== Trypanosoma cruzi C4B63_8g61 (Putative heat shock protein 70 (Hsp70)) ==

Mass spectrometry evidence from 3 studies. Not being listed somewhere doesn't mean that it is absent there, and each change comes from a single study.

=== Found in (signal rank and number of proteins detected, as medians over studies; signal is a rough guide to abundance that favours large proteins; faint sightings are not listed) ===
* trypomastigotes  rank 180 of 2300 (1 study)

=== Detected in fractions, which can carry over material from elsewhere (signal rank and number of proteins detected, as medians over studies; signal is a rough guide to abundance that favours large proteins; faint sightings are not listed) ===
* cultured cells, soluble fraction  rank 48 of 2000 (1 study)

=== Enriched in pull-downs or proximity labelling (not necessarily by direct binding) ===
* XRNA-GFP pull-down vs GFP alone, in anti-GFP pull-downs from cytoplasmic lysates of Trypanosoma cruzi Dm28c epimastigotes: 14-fold (n=3)
* XRNA-GFP pull-down vs GFP alone, both in heat-shocked cells, in anti-GFP pull-downs from cytoplasmic lysates of Trypanosoma cruzi Dm28c epimastigotes: 14-fold (n=3)